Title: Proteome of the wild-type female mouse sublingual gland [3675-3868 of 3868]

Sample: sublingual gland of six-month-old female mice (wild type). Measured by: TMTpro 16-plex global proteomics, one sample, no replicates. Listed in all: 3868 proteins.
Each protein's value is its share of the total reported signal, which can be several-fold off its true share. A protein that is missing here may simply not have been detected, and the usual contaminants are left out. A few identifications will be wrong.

Haloacid dehalogenase-like hydrolase domain-containing 5 (Hdhd5) [Q91WM2]: 6.1 ppm; Ragulator complex protein LAMTOR2 (Lamtor2) [Q9JHS3]: 6.1 ppm; Exosome complex component RRP40 (Exosc3) [Q7TQK4]: 6.1 ppm; Presenilin-1 (Psen1) [P49769]: 6.1 ppm; Peroxisomal targeting signal 1 receptor (Pex5) [O09012]: 6 ppm; Replication factor C subunit 4 (Rfc4) [Q99J62]: 6 ppm; Serine--tRNA ligase, mitochondrial (Sars2) [Q9JJL8]: 6 ppm; (E3-independent) E2 ubiquitin-conjugating enzyme UBE2O (Ube2o) [Q6ZPJ3]: 6 ppm; Pirin (Pir) [Q9D711]: 6 ppm; TSC22 domain family protein 4 (Tsc22d4) [Q9EQN3]: 6 ppm; 1-acyl-sn-glycerol-3-phosphate acyltransferase beta (Agpat2) [Q8K3K7]: 5.9 ppm; Multiple inositol polyphosphate phosphatase 1 (Minpp1) [Q9Z2L6]: 5.9 ppm; Syntaxin-binding protein 1 (Stxbp1) [O08599]: 5.9 ppm; LEM domain-containing protein 2 (Lemd2) [Q6DVA0]: 5.9 ppm; COMM domain-containing protein 10 (Commd10) [Q8JZY2]: 5.8 ppm; Pleckstrin homology domain-containing family A member 6 (Plekha6) [Q7TQG1]: 5.8 ppm; Zinc finger and BTB domain-containing protein 20 (Zbtb20) [Q8K0L9]: 5.8 ppm; Leucine-rich repeat and calponin homology domain-containing protein 4 (Lrch4) [Q921G6]: 5.8 ppm.
Large ribosomal subunit protein uL22m (Mrpl22) [Q8BU88]: 5.7 ppm; AN1-type zinc finger protein 2B (Zfand2b) [Q91X58]: 5.7 ppm; Transcriptional regulator QRICH1 (Qrich1) [Q3UA37]: 5.7 ppm; Intraflagellar transport protein 20 homolog (Ift20) [Q61025]: 5.6 ppm; RalBP1-associated Eps domain-containing protein 2 (Reps2) [Q80XA6]: 5.6 ppm; SR-related and CTD-associated factor 4 (Scaf4) [Q7TSH6]: 5.6 ppm; E3 ubiquitin-protein ligase UBR5 (Ubr5) [Q80TP3]: 5.6 ppm; Centrosomal protein of 170 kDa protein B (Cep170b) [Q80U49]: 5.6 ppm; Myosin-10 (Myh10) [Q61879]: 5.6 ppm; Lysosomal thioesterase PPT2 (Ppt2) [O35448]: 5.6 ppm; Calpain-5 (Capn5) [O08688]: 5.6 ppm; S1 RNA-binding domain-containing protein 1 (Srbd1) [Q497V5]: 5.6 ppm; Amyloid-beta A4 precursor protein-binding family A member 3 (Apba3) [O88888]: 5.4 ppm; Barttin (Bsnd) [Q8VIM4]: 5.4 ppm; Polyamine deacetylase HDAC10 (Hdac10) [Q6P3E7]: 5.4 ppm; Serine hydrolase-like protein (Serhl) [Q9EPB5]: 5.4 ppm; MHC class II regulatory factor RFX1 (Rfx1) [P48377]: 5.4 ppm; Mannosyl-oligosaccharide 1,2-alpha-mannosidase IB (Man1a2) [P39098]: 5.3 ppm.
Phosphatidate phosphatase LPIN1 (Lpin1) [Q91ZP3]: 5.3 ppm; DNA mismatch repair protein Msh6 (Msh6) [P54276]: 5.3 ppm; Lys-63-specific deubiquitinase BRCC36 (Brcc3) [P46737]: 5.3 ppm; Integrator complex subunit 11 (Ints11) [Q9CWS4]: 5.2 ppm; Plexin domain-containing protein 2 (Plxdc2) [Q9DC11]: 5.2 ppm; E3 ubiquitin-protein ligase TRIM65 (Trim65) [Q8BFW4]: 5.2 ppm; Molybdenum cofactor biosynthesis protein 1 (Mocs1) [Q5RKZ7]: 5.2 ppm; RNA-binding protein 27 (Rbm27) [Q5SFM8]: 5.2 ppm; Trafficking protein particle complex subunit 10 (Trappc10) [Q3TLI0]: 5.2 ppm; Sorting nexin-16 (Snx16) [Q8C080]: 5.2 ppm; Slit homolog 2 protein (Slit2) [Q9R1B9]: 5.1 ppm; Etoposide-induced protein 2.4 (Ei24) [Q61070]: 5.1 ppm; Spermine synthase (Sms) [P97355]: 5.1 ppm; Translation machinery-associated protein 16 (Tma16) [Q9CR02]: 5.1 ppm; Peroxisomal acyl-coenzyme A oxidase 3 (Acox3) [Q9EPL9]: 5.1 ppm; Keratinocyte-associated protein 3 (Krtcap3) [Q8K177]: 5 ppm; Nuclear receptor-binding factor 2 (Nrbf2) [Q8VCQ3]: 5 ppm; E3 ubiquitin-protein ligase HECTD3 (Hectd3) [Q3U487]: 5 ppm.
mRNA turnover protein 4 homolog (Mrto4) [Q9D0I8]: 5 ppm; NEDD4-like E3 ubiquitin-protein ligase WWP2 (Wwp2) [Q9DBH0]: 5 ppm; Exocyst complex component 7 (Exoc7) [O35250]: 4.9 ppm; Short-chain dehydrogenase/reductase 3 (Dhrs3) [O88876]: 4.9 ppm; Signal transducer and activator of transcription 2 (Stat2) [Q9WVL2]: 4.9 ppm; Endonuclease domain-containing 1 protein (Endod1) [Q8C522]: 4.9 ppm; Pseudouridylate synthase 7 homolog (Pus7) [Q91VU7]: 4.9 ppm; Rabenosyn-5 (Rbsn) [Q80Y56]: 4.9 ppm; Transmembrane anterior posterior transformation protein 1 (Tapt1) [Q4VBD2]: 4.8 ppm; DNA-binding protein SMUBP-2 (Ighmbp2) [P40694]: 4.8 ppm; Bromodomain-containing protein 2 (Brd2) [Q7JJ13]: 4.8 ppm; Vacuolar fusion protein MON1 homolog A (Mon1a) [Q6PDG8]: 4.8 ppm; C-type lectin domain family 2 member D (Clec2d) [Q91V08]: 4.8 ppm; Serine palmitoyltransferase 2 (Sptlc2) [P97363]: 4.8 ppm; Activating signal cointegrator 1 (Trip4) [Q9QXN3]: 4.7 ppm; Phosphatidylinositol 4-kinase type 2-alpha (Pi4k2a) [Q2TBE6]: 4.7 ppm; Protein cordon-bleu (Cobl) [Q5NBX1]: 4.7 ppm; General transcription factor 3C polypeptide 1 (Gtf3c1) [Q8K284]: 4.7 ppm.
Large ribosomal subunit protein mL38 (Mrpl38) [Q8K2M0]: 4.7 ppm; GATOR2 complex protein MIOS (Mios) [Q8VE19]: 4.7 ppm; Coiled-coil domain-containing protein 134 (Ccdc134) [Q8C7V8]: 4.7 ppm; Transcriptional repressor NF-X1 (Nfx1) [B1AY10]: 4.7 ppm; Mitochondrial import receptor subunit TOM7 homolog (Tomm7) [Q9D173]: 4.7 ppm; Serine protease inhibitor A3N (Serpina3n) [Q91WP6]: 4.6 ppm; Protein PRRC2A (Prrc2a) [Q7TSC1]: 4.6 ppm; G-rich sequence factor 1 (Grsf1) [Q8C5Q4]: 4.6 ppm; Ribosome biogenesis protein BOP1 (Bop1) [P97452]: 4.6 ppm; Protein polybromo-1 (Pbrm1) [Q8BSQ9]: 4.6 ppm; Activating signal cointegrator 1 complex subunit 2 (Ascc2) [Q91WR3]: 4.5 ppm; Glutathione hydrolase 5 proenzyme (Ggt5) [Q9Z2A9]: 4.5 ppm; Macoilin (Maco1) [Q7TQE6]: 4.5 ppm; Bridge-like lipid transfer protein family member 3B (Bltp3b) [A2RSJ4]: 4.5 ppm; LIM and calponin homology domains-containing protein 1 (Limch1) [Q3UH68]: 4.5 ppm; Uncharacterized protein KIAA0513 (Kiaa0513) [Q8R0A7]: 4.5 ppm; Oxysterol-binding protein-related protein 1 (Osbpl1a) [Q91XL9]: 4.4 ppm; Importin subunit alpha-3 (Kpna4) [O35343]: 4.4 ppm.
Protein Njmu-R1 (Q9CYI0): 4.4 ppm; Interferon regulatory factor 3 (Irf3) [P70671]: 4.4 ppm; Integral membrane protein 2B (Itm2b) [O89051]: 4.4 ppm; Inhibitor of nuclear factor kappa-B kinase subunit beta (Ikbkb) [O88351]: 4.3 ppm; Kunitz-type protease inhibitor 1 (Spint1) [Q9R097]: 4.3 ppm; Ubiquitin carboxyl-terminal hydrolase 46 (Usp46) [P62069]: 4.2 ppm; Alpha-1-syntrophin (Snta1) [Q61234]: 4.2 ppm; Phosphatidate cytidylyltransferase, mitochondrial (Tamm41) [Q3TUH1]: 4.2 ppm; WAP four-disulfide core domain protein 2 (Wfdc2) [Q9DAU7]: 4.1 ppm; Partitioning defective 6 homolog beta (Pard6b) [Q9JK83]: 4.1 ppm; DENN domain-containing protein 2D (Dennd2d) [Q91VV4]: 4 ppm; SH3 domain-binding protein 4 (Sh3bp4) [Q921I6]: 4 ppm; Activating signal cointegrator 1 complex subunit 1 (Ascc1) [Q9D8Z1]: 4 ppm; E3 ubiquitin-protein ligase UBR1 (Ubr1) [O70481]: 3.9 ppm; Phosphatidylinositol 3-kinase catalytic subunit type 3 (Pik3c3) [Q6PF93]: 3.9 ppm; Mitochondrial disaggregase (Clpb) [Q60649]: 3.8 ppm; Sodium bicarbonate cotransporter 3 (Slc4a7) [Q8BTY2]: 3.8 ppm; NADH dehydrogenase [ubiquinone] 1 alpha subcomplex assembly factor 4 (Ndufaf4) [Q9D1H6]: 3.7 ppm.
Receptor-type tyrosine-protein phosphatase kappa (Ptprk) [P35822]: 3.7 ppm; Large neutral amino acids transporter small subunit 3 (Slc43a1) [Q8BSM7]: 3.7 ppm; Lysine-specific demethylase 3B (Kdm3b) [Q6ZPY7]: 3.6 ppm; LanC-like protein 2 (Lancl2) [Q9JJK2]: 3.6 ppm; Sodium-dependent noradrenaline transporter (Slc6a2) [O55192]: 3.6 ppm; Mitochondrial Rho GTPase 2 (Rhot2) [Q8JZN7]: 3.6 ppm; Tyrosine-protein kinase BAZ1B (Baz1b) [Q9Z277]: 3.6 ppm; Phospholipid-transporting ATPase IH (Atp11a) [P98197]: 3.6 ppm; Small ribosomal subunit protein mS35 (Mrps35) [Q8BJZ4]: 3.5 ppm; Exocyst complex component 6B (Exoc6b) [A6H5Z3]: 3.5 ppm; Interferon regulatory factor 2-binding protein 1 (Irf2bp1) [Q8R3Y8]: 3.4 ppm; Dipeptidyl peptidase 9 (Dpp9) [Q8BVG4]: 3.4 ppm; Mevalonate kinase (Mvk) [Q9R008]: 3.4 ppm; Acyl-coenzyme A thioesterase MBLAC2 (Mblac2) [Q8BL86]: 3.3 ppm; Protein LSM14 homolog B (Lsm14b) [Q8CGC4]: 3.3 ppm; Translation initiation factor eIF2B subunit alpha (Eif2b1) [Q99LC8]: 3.3 ppm; Phospholipase D1 (Pld1) [Q9Z280]: 3.3 ppm; Gamma-tubulin complex component 3 (Tubgcp3) [P58854]: 3.3 ppm.
Envoplakin (Evpl) [Q9D952]: 3.2 ppm; RRP12-like protein (Rrp12) [Q6P5B0]: 3.2 ppm; Caskin-2 (Caskin2) [Q8VHK1]: 3.1 ppm; Nucleoporin NUP188 (Nup188) [Q6ZQH8]: 3.1 ppm; Ras-related GTP-binding protein B (Rragb) [Q6NTA4]: 3.1 ppm; Synaptosomal-associated protein 47 (Snap47) [Q8R570]: 3.1 ppm; Guanine nucleotide exchange factor VAV2 (Vav2) [Q60992]: 3.1 ppm; Testis-expressed protein 2 (Tex2) [Q6ZPJ0]: 3.1 ppm; Transcriptional repressor CTCF (Ctcf) [Q61164]: 3 ppm; Zinc finger protein 638 (Znf638) [Q61464]: 3 ppm; Protein phosphatase PTC7 homolog (Pptc7) [Q6NVE9]: 2.9 ppm; Heme A synthase COX15 (Cox15) [Q8BJ03]: 2.9 ppm; Tubulin-specific chaperone E (Tbce) [Q8CIV8]: 2.8 ppm; V-type proton ATPase subunit S1 (Atp6ap1) [Q9R1Q9]: 2.8 ppm; CCR4-NOT transcription complex subunit 9 (Cnot9) [Q9JKY0]: 2.8 ppm; Cullin-4B (Cul4b) [A2A432]: 2.8 ppm; m-AAA protease-interacting protein 1, mitochondrial (Maip1) [Q8BHE8]: 2.8 ppm; FHF complex subunit HOOK-interacting protein 1A (Fhip1a) [Q505K2]: 2.8 ppm.
Atypical kinase COQ8B, mitochondrial (Coq8b) [Q566J8]: 2.8 ppm; UDP-glucuronosyltransferase 1-2 (Ugt1a2) [P70691]: 2.8 ppm; E3 ubiquitin-protein ligase TRIM32 (Trim32) [Q8CH72]: 2.8 ppm; Rab-3A-interacting protein (Rab3ip) [Q68EF0]: 2.6 ppm; Reticulophagy regulator 2 (Retreg2) [Q6NS82]: 2.6 ppm; tRNA (adenine(58)-N(1))-methyltransferase non-catalytic subunit TRM6 (Trmt6) [Q8CE96]: 2.6 ppm; Palmitoyltransferase ZDHHC13 (Zdhhc13) [Q9CWU2]: 2.6 ppm; Xylosyl- and glucuronyltransferase LARGE2 (Large2) [Q5XPT3]: 2.6 ppm; Solute carrier family 12 member 7 (Slc12a7) [Q9WVL3]: 2.6 ppm; Carbonic anhydrase-related protein (Ca8) [P28651]: 2.6 ppm; Deoxynucleotidyltransferase terminal-interacting protein 2 (Dnttip2) [Q8R2M2]: 2.5 ppm; Inositol hexakisphosphate and diphosphoinositol-pentakisphosphate kinase 2 (Ppip5k2) [Q6ZQB6]: 2.4 ppm; Armadillo repeat-containing protein 1 (Armc1) [Q9D7A8]: 2.2 ppm; Hamartin (Tsc1) [Q9EP53]: 2.2 ppm; MAP7 domain-containing protein 1 (Map7d1) [A2AJI0]: 2.1 ppm; PDCD10 and GCKIII kinases-associated protein 1 (Pgcka1) [Q99K99]: 2.1 ppm; Cytoplasmic tRNA 2-thiolation protein 2 (Ctu2) [Q3U308]: 2.1 ppm; Ribonuclease P protein subunit p30 (Rpp30) [O88796]: 2 ppm.
Methylosome subunit pICln (Clns1a) [Q61189]: 2 ppm; Gap junction beta-1 protein (Gjb1) [P28230]: 1.9 ppm; Serine/threonine-protein kinase SMG1 (Smg1) [Q8BKX6]: 1.9 ppm; Mitochondrial inner membrane m-AAA protease component AFG3L1 (Afg3l1) [Q920A7]: 1.9 ppm; Lysosomal cobalamin transport escort protein LMBD1 (Lmbrd1) [Q8K0B2]: 1.9 ppm; Ubiquitin-like protein 7 (Ubl7) [Q91W67]: 1.8 ppm; Mitochondrial fission regulator 1-like (Mtfr1l) [Q9CWE0]: 1.8 ppm; Calcium-activated potassium channel subunit alpha-1 (Kcnma1) [Q08460]: 1.8 ppm; Dedicator of cytokinesis protein 9 (Dock9) [Q8BIK4]: 1.8 ppm; E3 ubiquitin-protein ligase ARIH1 (Arih1) [Q9Z1K5]: 1.8 ppm; Probable arginine--tRNA ligase, mitochondrial (Rars2) [Q3U186]: 1.7 ppm; 72 kDa type IV collagenase (Mmp2) [P33434]: 1.7 ppm; High mobility group protein 20A (Hmg20a) [Q9DC33]: 1.7 ppm; 1-acyl-sn-glycerol-3-phosphate acyltransferase alpha (Agpat1) [O35083]: 1.6 ppm; eEF1A lysine and N-terminal methyltransferase (Mettl13) [Q91YR5]: 1.6 ppm; 5'-nucleotidase domain-containing protein 3 (Nt5dc3) [Q3UHB1]: 1.6 ppm; Nitric oxide synthase 1 (Nos1) [Q9Z0J4]: 1.5 ppm; Anaphase-promoting complex subunit 7 (Anapc7) [Q9WVM3]: 1.5 ppm.
Peptidyl-prolyl cis-trans isomerase E (Ppie) [Q9QZH3]: 1.5 ppm; Aldehyde oxidase 3 (Aox3) [G3X982]: 1.4 ppm; Tetratricopeptide repeat protein 7B (Ttc7b) [E9Q6P5]: 1.4 ppm; Leucine-rich repeat-containing protein 26 (Lrrc26) [Q91W20]: 1.3 ppm; Protein AAR2 homolog (Aar2) [Q9D2V5]: 1.3 ppm; Mitochondrial tRNA-specific 2-thiouridylase 1 (Trmu) [Q9DAT5]: 1.2 ppm; R3H and coiled-coil domain-containing protein 1 (R3hcc1) [Q8BSI6]: 1.2 ppm; 5-taurinomethyluridine-[tRNA] synthase subunit GTPB3, mitochondrial (Gtpbp3) [Q923K4]: 1.1 ppm; D-ribitol-5-phosphate cytidylyltransferase (Crppa) [Q5RJG7]: 1.1 ppm; Cilia- and flagella-associated protein 20 (Cfap20) [Q8BTU1]: 0.75 ppm; Histone-lysine N-methyltransferase SETD7 (Setd7) [Q8VHL1]: 0.69 ppm; Protein phosphatase 1 regulatory subunit 21 (Ppp1r21) [Q3TDD9]: 0.65 ppm; Signal transducer and transcription activator 6 (Stat6) [P52633]: 0.56 ppm; Laminin subunit beta-3 (Lamb3) [Q61087]: 0.38 ppm.